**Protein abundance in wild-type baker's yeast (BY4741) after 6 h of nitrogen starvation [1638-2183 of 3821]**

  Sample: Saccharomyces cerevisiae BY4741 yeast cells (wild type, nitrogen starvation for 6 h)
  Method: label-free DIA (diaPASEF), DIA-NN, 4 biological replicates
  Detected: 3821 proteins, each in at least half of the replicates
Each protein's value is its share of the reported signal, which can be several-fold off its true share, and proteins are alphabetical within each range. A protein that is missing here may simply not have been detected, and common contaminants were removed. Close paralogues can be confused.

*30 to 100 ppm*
AAC1 (ADP,ATP carrier protein 1); ABD1 (mRNA cap guanine-N(7) methyltransferase); ACL4 (Assembly chaperone of RPL4); ADD66 (Proteasome assembly chaperone 2); ADI1 (Acireductone dioxygenase); ADR1 (Regulatory protein ADR1); AGP1 (General amino acid permease AGP1); AIM18 (Altered inheritance of mitochondria protein 18, mitochondrial); AIM21 (Altered inheritance of mitochondria protein 21); AIM39 (Altered inheritance of mitochondria protein 39, mitochondrial); ALE1 (Lysophospholipid acyltransferase).
ALG11 (GDP-Man:Man(3)GlcNAc(2)-PP-Dol alpha-1,2-mannosyltransferase); ALG13 (UDP-N-acetylglucosamine transferase subunit ALG13); ALG6 (Dolichyl pyrophosphate Man9GlcNAc2 alpha-1,3-glucosyltransferase); ANP1 (Mannan polymerase II complex ANP1 subunit); APA2 (Diadenosine 5',5'''-P1,P4-tetraphosphate phosphorylase 2); APC5 (Anaphase-promoting complex subunit 5); APD1 (Actin patches distal protein 1); APE4 (Aspartyl aminopeptidase 4); APL6 (AP-3 complex subunit beta); APM1 (AP-1 complex subunit mu-1-I); APS3 (AP-3 complex subunit sigma).
ARF3 (ADP-ribosylation factor 3); ARO9 (Aromatic amino acid aminotransferase 2); ARP5 (Actin-related protein 5); ARP8 (Actin-like protein ARP8); ASM4 (Nucleoporin ASM4); ATG18 (Autophagy-related protein 18); ATM1 (Iron-sulfur clusters transporter ATM1, mitochondrial); ATP12 (Protein ATP12, mitochondrial); AVT1 (Vacuolar amino acid transporter 1); AVT6 (Vacuolar amino acid transporter 6); BAP3 (Valine amino-acid permease).
BCP1 (Protein BCP1); BEM1 (Bud emergence protein 1); BMS1 (Ribosome biogenesis protein BMS1); BNA7 (Kynurenine formamidase); BOS1 (Protein transport protein BOS1); BPT1 (Bile pigment transporter 1); BRE5 (UBP3-associated protein BRE5); BUD32 (EKC/KEOPS complex subunit BUD32); BUG1 (Binder of USO1 and GRH1 protein 1); CAB3 (Coenzyme A biosynthesis protein 3); CAB4 (Phosphopantetheine adenylyltransferase).
CAF20 (Cap-associated protein CAF20); CAF40 (Protein CAF40); CAN1 (Arginine permease CAN1); CBF1 (Centromere-binding protein 1); CBP4 (Assembly factor CBP4); CCA1 (CCA tRNA nucleotidyltransferase, mitochondrial); CDC1 (Cell division control protein 1); CDC21 (Thymidylate synthase); CEM1 (3-oxoacyl-[acyl-carrier-protein] synthase homolog); CEX1 (Cytoplasmic export protein 1); CGI121 (EKC/KEOPS complex subunit CGI121).
CHD1 (Chromo domain-containing protein 1); CHS2 (Chitin synthase 2); CKS1 (Cyclin-dependent kinases regulatory subunit); CMP2 (Serine/threonine-protein phosphatase 2B catalytic subunit A2); CNA1 (Serine/threonine-protein phosphatase 2B catalytic subunit A1); CNB1 (Calcineurin subunit B); CNS1 (Hsp70/Hsp90 co-chaperone CNS1); COA3 (Cytochrome c oxidase assembly factor 3, mitochondrial); COA6 (Cytochrome c oxidase assembly factor 6); COG3 (Conserved oligomeric Golgi complex subunit 3); COQ6 (Ubiquinone biosynthesis monooxygenase COQ6, mitochondrial).
COQ8 (Atypical kinase COQ8, mitochondrial); COX20 (Cytochrome c oxidase assembly protein COX20, mitochondrial); COX4 (Cytochrome c oxidase subunit 4, mitochondrial); COX7 (Cytochrome c oxidase subunit 7, mitochondrial); CPA1 (Carbamoyl phosphate synthase arginine-specific small chain); CPD1 (2',3'-cyclic-nucleotide 3'-phosphodiesterase); CSL4 (Exosome complex component CSL4); CSN12 (Cop9 signalosome complex subunit 12); CWH43 (Protein CWH43); CYC1 (Cytochrome c isoform 1); CYC8 (General transcriptional corepressor CYC8).
CYR1 (Adenylate cyclase); DAL3 (Ureidoglycolate lyase); DBP1 (ATP-dependent RNA helicase DBP1); DCP1 (mRNA-decapping enzyme subunit 1); DFG5 (Mannan endo-1,6-alpha-mannosidase DFG5); DFR1 (Dihydrofolate reductase); DIB1 (Spliceosomal protein DIB1); DIM1 (Dimethyladenosine transferase); DIP2 (U3 small nucleolar RNA-associated protein 12); DOP1 (Protein DOP1); DPH6 (Diphthine--ammonia ligase).
DPP1 (Diacylglycerol pyrophosphate phosphatase 1); DRE2 (Fe-S cluster assembly protein DRE2); DSN1 (Kinetochore-associated protein DSN1); DUG2 (Probable di- and tripeptidase DUG2); DYN2 (Dynein light chain 1, cytoplasmic); ECM16 (Probable ATP-dependent RNA helicase DHR1); ECM21 (Protein ECM21); ECM4 (Glutathione S-transferase omega-like 2); EFG1 (rRNA-processing protein EFG1); EFM1 (Protein-lysine N-methyltransferase EFM1); ELO2 (Fatty acid elongase 2).
ELP2 (Elongator complex protein 2); EMG1 (Ribosomal RNA small subunit methyltransferase NEP1); EMW1 (Essential for maintenance of the cell wall protein 1); ENA1 (Sodium/potassium exporting P-type ATPase 1); ENP2 (Ribosome biogenesis protein ENP2); ERG12 (Mevalonate kinase); ERG4 (Delta(24(24(1)))-sterol reductase ERG4); ERV1 (Mitochondrial FAD-linked sulfhydryl oxidase ERV1); FAA2 (Long-chain-fatty-acid--CoA ligase 2); FAA3 (Long-chain-fatty-acid--CoA ligase 3); FAR8 (Factor arrest protein 8).
FCY2 (Purine-cytosine permease FCY2); FET5 (Iron transport multicopper oxidase FET5); FIG4 (Polyphosphoinositide phosphatase); FMC1 (ATP synthase assembly factor FMC1, mitochondrial); FMO1 (Thiol-specific monooxygenase); FMP10 (Uncharacterized mitochondrial membrane protein FMP10); FMP40 (Protein adenylyltransferase SelO, mitochondrial); FMP46 (Putative redox protein FMP46, mitochondrial); FOX2 (Peroxisomal hydratase-dehydrogenase-epimerase); FSH3 (Family of serine hydrolases 3); FTH1 (Iron transporter FTH1).
FUN30 (ATP-dependent helicase FUN30); GAA1 (GPI transamidase component GAA1); GAT1 (Transcriptional regulatory protein GAT1); GCD10 (tRNA (adenine(58)-N(1))-methyltransferase non-catalytic subunit TRM6); GDH3 (NADP-specific glutamate dehydrogenase 2); GEA1 (ARF guanine-nucleotide exchange factor 1); GID8 (GID complex subunit 8); GIP3 (GLC7-interacting protein 3); GLO1 (Glyoxalase I); GPG1 (Heterotrimeric G protein gamma subunit GPG1); GRE1 (Protein GRE1).
GRH1 (GRASP65 homolog protein 1); GRS2 (Glycine--tRNA ligase 2); GRX3 (Monothiol glutaredoxin-3); GRX5 (Monothiol glutaredoxin-5, mitochondrial); GRX8 (Glutaredoxin-8); GTO1 (Glutathione S-transferase omega-like 1); GUP1 (Membrane-bound O-acyltransferase GUP1); HAL5 (Serine/threonine-protein kinase HAL5); HAT1 (Histone acetyltransferase type B catalytic subunit); HBS1 (Elongation factor 1 alpha-like protein); HDA1 (Histone deacetylase HDA1).
HER1 (HMG2-induced ER-remodeling protein 1); HIS6 (1-(5-phosphoribosyl)-5-[(5-phosphoribosylamino)methylideneamino] imidazole-4-carboxamide isomerase); HMG2 (3-hydroxy-3-methylglutaryl-coenzyme A reductase 2); HSL1 (Probable serine/threonine-protein kinase HSL1); HSM3 (DNA mismatch repair protein HSM3); HXT2 (High-affinity glucose transporter HXT2); IAH1 (Isoamyl acetate-hydrolyzing esterase); ICL1 (Isocitrate lyase); IDP2 (Isocitrate dehydrogenase [NADP] cytoplasmic); IES1 (Ino eighty subunit 1); IES5 (Ino eighty subunit 5).
IES6 (Chromatin-remodeling complex subunit IES6); IGO1 (mRNA stability protein IGO1); IMG1 (Large ribosomal subunit protein bL19m); IMG2 (Large ribosomal subunit protein mL49); IML2 (Inclusion body clearance protein IML2); IMP3 (U3 small nucleolar ribonucleoprotein protein IMP3); IMP4 (U3 small nucleolar ribonucleoprotein protein IMP4); IOC3 (ISWI one complex protein 3); ISC1 (Inositol phosphosphingolipids phospholipase C); IST1 (Vacuolar protein sorting-associated protein IST1); ISU2 (Iron sulfur cluster assembly protein 2, mitochondrial).
IVY1 (Protein IVY1); JLP2 (Protein JLP2); KAR3 (Kinesin-like protein KAR3); KEX1 (Pheromone-processing carboxypeptidase KEX1); KIN28 (Serine/threonine-protein kinase KIN28); KTR4 (Probable mannosyltransferase KTR4); LEC1 (PX domain-containing protein LEC1); LIP1 (Ceramide synthase subunit LIP1); LIP5 (Lipoyl synthase, mitochondrial); LRO1 (Phospholipid:diacylglycerol acyltransferase); LSM12 (Protein LSM12).
LST8 (Target of rapamycin complex subunit LST8); MAD2 (Mitotic spindle checkpoint component MAD2); MCD4 (GPI ethanolamine phosphate transferase 1); MCM2 (DNA replication licensing factor MCM2); MCM3 (DNA replication licensing factor MCM3); MCM6 (DNA replication licensing factor MCM6); MDG1 (Signal transduction protein MDG1); MDJ1 (DnaJ homolog 1, mitochondrial); MET1 (Uroporphyrinogen-III C-methyltransferase); MEX67 (mRNA export factor MEX67); MFT1 (THO complex subunit MFT1).
MGM1 (Dynamin-like GTPase MGM1, mitochondrial); MGR2 (Protein MGR2); MHP1 (MAP-homologous protein 1); MIA40 (Mitochondrial intermembrane space import and assembly protein 40); MIC60 (MICOS complex subunit MIC60); MIG1 (Regulatory protein MIG1); MLP2 (Protein MLP2); MNN11 (Probable alpha-1,6-mannosyltransferase MNN11); MON2 (Protein MON2); MOT1 (TATA-binding protein-associated factor MOT1); MOT2 (General negative regulator of transcription subunit 4).
MPC1 (Mitochondrial pyruvate carrier 1); MPD1 (Protein disulfide-isomerase MPD1); MPE1 (Protein MPE1); MPP10 (U3 small nucleolar RNA-associated protein MPP10); MRP1 (Small ribosomal subunit protein mS43); MRP13 (Small ribosomal subunit protein mS27); MRP2 (Small ribosomal subunit protein uS14m); MRP21 (Small ribosomal subunit protein bS21m); MRP4 (Small ribosomal subunit protein uS2m); MRPL15 (Large ribosomal subunit protein mL57); MRPL17 (Large ribosomal subunit protein mL46).
MRPL20 (Large ribosomal subunit protein mL58); MRPL33 (Large ribosomal subunit protein uL30m); MRPL35 (Large ribosomal subunit protein mL38); MRPL40 (Large ribosomal subunit protein uL24m); MRPL51 (Large ribosomal subunit protein mL43); MRPS18 (Small ribosomal subunit protein uS11m); MRPS9 (Small ribosomal subunit protein uS9m); MRX12 (MIOREX complex component 12); MRX3 (MIOREX complex component 3); MSH2 (DNA mismatch repair protein MSH2); MSN5 (Protein MSN5).
MST1 (Threonine--tRNA ligase, mitochondrial); MTR10 (mRNA transport regulator MTR10); MXR2 (Peptide methionine sulfoxide reductase 2); MYO3 (Myosin-3); MYO4 (Myosin-4); NAB6 (RNA-binding protein NAB6); NCB2 (Negative cofactor 2 complex subunit beta); NCR1 (NPC intracellular sterol transporter 1-related protein 1); NDC1 (Nucleoporin NDC1); NGL1 (RNA exonuclease NGL1); NHP10 (Non-histone protein 10).
NMD5 (Nonsense-mediated mRNA decay protein 5); NMT1 (Glycylpeptide N-tetradecanoyltransferase); NOC4 (Nucleolar complex protein 4); NOP12 (Nucleolar protein 12); NOP14 (Nucleolar complex protein 14); NOP16 (Nucleolar protein 16); NOP6 (Nucleolar protein 6); NOT5 (General negative regulator of transcription subunit 5); NPA3 (GPN-loop GTPase 1); NPL4 (Nuclear protein localization protein 4); NSA1 (Ribosome biogenesis protein NSA1).
NUM1 (Nuclear migration protein NUM1); NUP100 (Nucleoporin NUP100/NSP100); NUP120 (Nucleoporin NUP120); NUP157 (Nucleoporin NUP157); NUP192 (Nucleoporin NUP192); NUP82 (Nucleoporin NUP82); NUP85 (Nucleoporin NUP85); NUS1 (Dehydrodolichyl diphosphate synthase complex subunit NUS1); NVJ2 (Nucleus-vacuole junction protein 2); ORT1 (Mitochondrial ornithine transporter 1); PAC10 (Prefoldin subunit 3).
PAH1 (Phosphatidic acid phosphohydrolase 1); PAP1 (Poly(A) polymerase); PEP12 (Syntaxin PEP12); PEP5 (E3 ubiquitin-protein ligase PEP5); PET123 (Small ribosomal subunit protein mS26); PEX19 (Peroxisomal membrane protein import receptor PEX19); PEX25 (Peroxisomal membrane protein PEX25); PFF1 (Vacuolar membrane protease); PFK26 (6-phosphofructo-2-kinase 1); PGA2 (Processing of GAS1 and ALP protein 2); PHO3 (Constitutive acid phosphatase).
PIR1 (Cell wall mannoprotein PIR1); PMT4 (Dolichyl-phosphate-mannose--protein mannosyltransferase 4); PNG1 (Peptide-N(4)-(N-acetyl-beta-glucosaminyl)asparagine amidase); PNO1 (Pre-rRNA-processing protein PNO1); POL5 (rDNA transcriptional regulator POL5); POM152 (Nucleoporin POM152); POP2 (Poly(A) ribonuclease POP2); POT1 (3-ketoacyl-CoA thiolase, peroxisomal); PPA2 (Inorganic pyrophosphatase, mitochondrial); PRP8 (Pre-mRNA-splicing factor 8); PRS4 (Ribose-phosphate pyrophosphokinase 4).
PSF1 (DNA replication complex GINS protein PSF1); PST1 (Cell wall mannoprotein PST1); PTC5 ([Pyruvate dehydrogenase [acetyl-transferring]]-phosphatase 1, mitochondrial); PTM1 (Membrane protein PTM1); QDR3 (Quinidine resistance protein 3); RAP1 (DNA-binding protein RAP1); RAT1 (5'-3' exoribonuclease 2); RAX2 (Bud site selection protein RAX2); RCF1 (Respiratory supercomplex factor 1, mitochondrial); RCF2 (Respiratory supercomplex factor 2, mitochondrial); RCR2 (Protein RCR2).
REB1 (DNA-binding protein REB1); REF2 (RNA end formation protein 2); REG1 (Resistance to glucose repression protein 1); REP2 (Partitioning protein REP2); RER2 (Dehydrodolichyl diphosphate synthase complex subunit RER2); RET1 (DNA-directed RNA polymerase III subunit RPC2); REX2 (Oligoribonuclease, mitochondrial); RFC4 (Replication factor C subunit 4); RGD1 (RHO GTPase-activating protein RGD1); RGD2 (Rho-GTPase-activating protein RGD2); RHO5 (GTP-binding protein RHO5).
RIA1 (Ribosome assembly protein 1); RIM2 (Mitochondrial pyrimidine nucleotide transporter RIM2); RIO2 (Serine/threonine-protein kinase RIO2); RIT1 (tRNA A64-2'-O-ribosylphosphate transferase); RMT2 (Protein arginine N-methyltransferase 2); RNA14 (mRNA 3'-end-processing protein RNA14); RNA15 (mRNA 3'-end-processing protein RNA15); ROD1 (Protein ROD1); ROT2 (Glucosidase 2 subunit alpha); RPB8 (DNA-directed RNA polymerases I, II, and III subunit RPABC3); RPB9 (DNA-directed RNA polymerase II subunit RPB9).
RPC19 (DNA-directed RNA polymerases I and III subunit RPAC2); RPC37 (DNA-directed RNA polymerase III subunit RPC5); RPC53 (DNA-directed RNA polymerase III subunit RPC4); RPC82 (DNA-directed RNA polymerase III subunit RPC3); RPD3 (Histone deacetylase RPD3); RPL14A (Large ribosomal subunit protein eL14A); RPL29 (Large ribosomal subunit protein eL29); RPN14 (26S proteasome regulatory subunit RPN14); RPP1 (Ribonuclease P/MRP protein subunit RPP1); RPS22A (Small ribosomal subunit protein uS8A); RPS22B (Small ribosomal subunit protein uS8B).
RRM3 (ATP-dependent DNA helicase RRM3); RRP12 (Ribosomal RNA-processing protein 12); RRP15 (Ribosomal RNA-processing protein 15); RRP17 (Ribosomal RNA-processing protein 17); RRP4 (Exosome complex component RRP4); RRP46 (Exosome complex component RRP46); RSA4 (Ribosome assembly protein 4); RSC2 (Chromatin structure-remodeling complex subunit RSC2); RSC3 (Chromatin structure-remodeling complex protein RSC3); RSC4 (Chromatin structure-remodeling complex subunit RSC4); RSC6 (Chromatin structure-remodeling complex protein RSC6).
RSE1 (Pre-mRNA-splicing factor RSE1); RSR1 (Ras-related protein RSR1); RTT106 (Histone chaperone RTT106); RUP1 (UBA domain-containing protein RUP1); SAP155 (SIT4-associating protein SAP155); SAP190 (SIT4-associating protein SAP190); SAS10 (Something about silencing protein 10); SCJ1 (DnaJ-related protein SCJ1); SDH4 (Succinate dehydrogenase [ubiquinone] cytochrome b small subunit, mitochondrial); SDH5 (Succinate dehydrogenase assembly factor 2, mitochondrial); SEC12 (Guanine nucleotide-exchange factor SEC12).
SEC22 (Protein transport protein SEC22); SEC3 (Exocyst complex component SEC3); SEC6 (Exocyst complex component SEC6); SFH1 (Chromatin structure-remodeling complex subunit SFH1); SFK1 (Protein SFK1); SGM1 (Protein SGM1); SGV1 (Serine/threonine-protein kinase BUR1); SIM1 (Probable secreted beta-glucosidase SIM1); SIN3 (Transcriptional regulatory protein SIN3); SIN4 (Mediator of RNA polymerase II transcription subunit 16); SIP18 (Protein SIP18).
SIP5 (Protein SIP5); SIR2 (NAD-dependent histone deacetylase SIR2); SIS2 (Phosphopantothenoylcysteine decarboxylase subunit SIS2); SIT4 (Serine/threonine-protein phosphatase PP1-1); SKG1 (Suppressor of lethality of KEX2 GAS1 double null mutant protein 1); SKI2 (Antiviral helicase SKI2); SKN7 (Transcription factor SKN7); SMC1 (Structural maintenance of chromosomes protein 1); SMD2 (Small nuclear ribonucleoprotein Sm D2); SMF3 (Iron transporter SMF3); SMI1 (Cell wall assembly regulator SMI1).
SNX3 (Sorting nexin-3); SNX4 (Sorting nexin-4); SOF1 (Protein SOF1); SOP4 (Protein SOP4); SPG4 (Stationary phase protein 4); SPT21 (Protein SPT21); SRB2 (Mediator of RNA polymerase II transcription subunit 20); SRP101 (Signal recognition particle receptor subunit alpha homolog); SRP102 (Signal recognition particle receptor subunit beta); SRP14 (Signal recognition particle subunit SRP14); SSM4 (ERAD-associated E3 ubiquitin-protein ligase DOA10).
STE4 (Guanine nucleotide-binding protein subunit beta); STT4 (Phosphatidylinositol 4-kinase STT4); STU2 (Protein STU2); SUC2 (Invertase 2); SWD2 (COMPASS component SWD2); SWH1 (Oxysterol-binding protein homolog 1); SWI1 (SWI/SNF chromatin-remodeling complex subunit SWI1); SWI3 (SWI/SNF complex subunit SWI3); SYO1 (Synchronized import protein 1); TAF1 (Transcription initiation factor TFIID subunit 1); TAF4 (Transcription initiation factor TFIID subunit 4).
TAF6 (SAGA complex/transcription factor TFIID complex subunit TAF6); TAZ1 (Tafazzin); TBF1 (Protein TBF1); TCB2 (Tricalbin-2); TCD1 (tRNA threonylcarbamoyladenosine dehydratase 1); TFA1 (Transcription initiation factor IIE subunit alpha); TFC1 (Transcription factor tau 95 kDa subunit); TFG1 (Transcription initiation factor IIF subunit alpha); TGL3 (Triacylglycerol lipase 3); THI6 (Thiamine biosynthetic bifunctional enzyme); TIM11 (ATP synthase subunit e, mitochondrial).
TIM21 (Mitochondrial import inner membrane translocase subunit TIM21); TIM23 (Mitochondrial import inner membrane translocase subunit TIM23); TIM8 (Mitochondrial import inner membrane translocase subunit TIM8); TIP41 (Type 2A phosphatase activator TIP41); TMA46 (Translation machinery-associated protein 46); TOM1 (E3 ubiquitin-protein ligase TOM1); TOM22 (Mitochondrial import receptor subunit TOM22); TOP1 (DNA topoisomerase 1); TPK1 (cAMP-dependent protein kinase type 1); TPK2 (cAMP-dependent protein kinase type 2); TRM1 (tRNA (guanine(26)-N(2))-dimethyltransferase, mitochondrial).
TSR2 (Pre-rRNA-processing protein TSR2); TVP38 (Golgi apparatus membrane protein TVP38); TY1B-MR1/TY1A-BL/TY1A-NL1 (Transposon Ty1-MR1 Gag-Pol polyprotein); UBA2 (Ubiquitin-activating enzyme E1-like); UBC7 (Ubiquitin-conjugating enzyme E2 7); UBC8 (Ubiquitin-conjugating enzyme E2-24 kDa); UBP14 (Ubiquitin carboxyl-terminal hydrolase 14); UBX4 (UBX domain-containing protein 4); UFD4 (Ubiquitin fusion degradation protein 4); UGA2 (Succinate-semialdehyde dehydrogenase [NADP(+)]); UGO1 (Mitochondrial fusion and transport protein UGO1).
URB2 (Nucleolar pre-ribosomal-associated protein 2); URE2 (Transcriptional regulator URE2); USO1 (Intracellular protein transport protein USO1); UTH1 (Probable secreted beta-glucosidase UTH1); UTP14 (U3 small nucleolar RNA-associated protein 14); UTP15 (U3 small nucleolar RNA-associated protein 15); UTP23 (rRNA-processing protein UTP23); UTP25 (U3 small nucleolar RNA-associated protein 25); UTP5 (U3 small nucleolar RNA-associated protein 5); UTP6 (U3 small nucleolar RNA-associated protein 6); UTP7 (U3 small nucleolar RNA-associated protein 7).
VPS13 (Intermembrane lipid transfer protein VPS13); VPS16 (Vacuolar protein sorting-associated protein 16); VPS17 (Vacuolar protein sorting-associated protein 17); VPS29 (Vacuolar protein sorting-associated protein 29); VPS35 (Vacuolar protein sorting-associated protein 35); VPS45 (Vacuolar protein sorting-associated protein 45); VPS54 (Vacuolar protein sorting-associated protein 54); VRG4 (GDP-mannose transporter 1); VTC3 (Vacuolar transporter chaperone 3 complex subunit 3); WHI2 (Growth regulation protein); WHI3 (Protein WHI3).
XKS1 (Xylulose kinase); YCR087C-A (UPF0743 protein YCR087C-A); YDL085C-A (SERF-like protein YDL085C-A); YDR248C (Probable gluconokinase); YDR415C (Probable aminopeptidase YDR415C); YER079W (Uncharacterized protein YER079W); YER152C (Uncharacterized protein YER152C); YFR016C (Uncharacterized protein YFR016C); YGL117W (Uncharacterized protein YGL117W); YGL140C (Uncharacterized membrane protein YGL140C); YGL242C (Ankyrin repeat-containing protein YGL242C).
YGR017W (Uncharacterized protein YGR017W); YGR111W (Uncharacterized protein YGR111W); YGR117C (Uncharacterized protein YGR117C); YGR201C (Putative elongation factor 1 gamma homolog); YGR210C (Uncharacterized GTP-binding protein YGR210C); YGR237C (Uncharacterized protein YGR237C); YGR250C (Uncharacterized RNA-binding protein YGR250C); YGR266W (Uncharacterized protein YGR266W); YHR045W (Putative uncharacterized protein YHR045W); YHR097C (Uncharacterized protein YHR097C); YIL077C (PUP1 protein homolog).
YIP5 (Protein YIP5); YKL063C (Uncharacterized protein YKL063C); YKL069W (Free methionine-R-sulfoxide reductase); YLR287C (Uncharacterized protein YLR287C); YLR361C-A (Uncharacterized protein YLR361C-A); YMC2 (Carrier protein YMC2, mitochondrial); YMR102C (WD repeat-containing protein YMR102C); YMR265C (Uncharacterized protein YMR265C); YMR31 (Alpha-ketoglutarate dehydrogenase subunit 4, mitochondrial); YMR310C (Putative methyltransferase YMR310C); YOL107W (Transmembrane protein 115 homolog).
YOR283W (Broad-specificity phosphatase YOR283W); YOR296W (Uncharacterized protein YOR296W); YPL039W (Uncharacterized protein YPL039W); YPP1 (Cargo-transport protein YPP1); YPR089W (Dilute domain-containing protein YPR089W); YPR114W (Uncharacterized TLC domain-containing protein YPR114W); YPS1 (Aspartic proteinase 3); YPT32 (GTP-binding protein YPT32/YPT11); YRB1 (Ran-specific GTPase-activating protein 1); ZNG1 (Zinc-regulated GTPase metalloprotein activator 1); ZRC1 (Vacuolar zinc transporter ZRC1).

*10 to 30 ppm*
AIM6 (Altered inheritance of mitochondria protein 6); AKL1 (Serine/threonine-protein kinase AKL1); BET4 (Geranylgeranyl transferase type-2 subunit alpha); COQ2 (4-hydroxybenzoate polyprenyltransferase, mitochondrial); DGA1 (Diacylglycerol O-acyltransferase 1); DRS2 (Phospholipid-transporting ATPase DRS2); ECM32 (Putative ATP-dependent RNA helicase ECM32); ECT1 (Ethanolamine-phosphate cytidylyltransferase); EFM4 (Protein-lysine N-methyltransferase EFM4); EMA19 (Efficient mitochondria targeting-associated protein 19); FAL1 (ATP-dependent RNA helicase FAL1); FCP1 (RNA polymerase II subunit A C-terminal domain phosphatase); GYP5 (GTPase-activating protein GYP5).
HEF3 (Elongation factor 3B); HRD3 (ERAD-associated E3 ubiquitin-protein ligase component HRD3); ICP55 (Intermediate cleaving peptidase 55); LCB1 (Serine palmitoyltransferase 1); LSM2 (LSM complex subunit LSM2); MAK11 (Protein MAK11); MAK3 (N-alpha-acetyltransferase 30); MCT1 (Malonyl CoA-acyl carrier protein transacylase, mitochondrial); MDE1 (Methylthioribulose-1-phosphate dehydratase); MDR1 (GTPase-activating protein GYP2); MED4 (Mediator of RNA polymerase II transcription subunit 4); MRP49 (Large ribosomal subunit protein mL61); MRPL10 (Large ribosomal subunit protein uL15m).
MRPS17 (Small ribosomal subunit protein uS17m); MRPS35 (Small ribosomal subunit protein mS45); MSC6 (Meiotic sister-chromatid recombination protein 6, mitochondrial); NAT5 (N-alpha-acetyltransferase NAT5); NMA1 (Nicotinamide/nicotinic acid mononucleotide adenylyltransferase 1); NUP116 (Nucleoporin NUP116/NSP116); ODC1 (Mitochondrial 2-oxodicarboxylate carrier 1); OM14 (Mitochondrial outer membrane protein OM14); PAN2 (PAN2-PAN3 deadenylation complex catalytic subunit PAN2); PAR32 (Protein PAR32); PBA1 (Proteasome chaperone 1); PEX14 (Peroxisomal membrane protein PEX14); PIH1 (Protein interacting with Hsp90 1).
PSP1 (Protein PSP1); PUF4 (Pumilio homology domain family member 4); RAD50 (DNA repair protein RAD50); RAI1 (Decapping nuclease RAI1); RAM2 (Protein farnesyltransferase/geranylgeranyltransferase type-1 subunit alpha); RKR1 (E3 ubiquitin-protein ligase listerin); RRP14 (Ribosomal RNA-processing protein 14); RUB1 (NEDD8-like protein RUB1); SAF1 (SCF-associated factor 1); SCO2 (Protein SCO2, mitochondrial); SCP1 (Transgelin); SHE4 (SWI5-dependent HO expression protein 4); SKY1 (Serine/threonine-protein kinase SKY1).
TFB1 (General transcription and DNA repair factor IIH subunit TFB1); TIP20 (Protein transport protein TIP20); TRL1 (tRNA ligase); TSR3 (18S rRNA aminocarboxypropyltransferase); TY1A-DR2 (Transposon Ty1-DR2 Gag polyprotein); UBX7 (UBX domain-containing protein 7); URA10 (Orotate phosphoribosyltransferase 2); YJL133C-A (Uncharacterized protein YJL133C-A); YRB30 (Ran-specific GTPase-activating protein 30); YSC83 (UPF0744 protein YSC83).